CCDC50, Coiled-coil domain containing 50, Bos taurus

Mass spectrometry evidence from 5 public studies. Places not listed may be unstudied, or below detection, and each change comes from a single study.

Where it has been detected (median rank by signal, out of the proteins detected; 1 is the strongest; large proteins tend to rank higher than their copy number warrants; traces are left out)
- myoblasts; #1300 of 4800 (1 study)
- MDBK cells; #1700 of 3100 (1 study)
- MDBK cells (Bos taurus with Caprine alphaherpesvirus 1); #1800 of 3100 (1 study)
- testis; #2100 of 4400 (1 study)
- kidney; #2600 of 5200 (1 study)
- arcuate nucleus; #2700 of 4300 (1 study)

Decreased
- primary bovine myoblast lines derived from skeletal muscle and expanded in culture | conventional differentiation medium vs undifferentiated myoblasts in myoblast medium | 1.9× (n=2)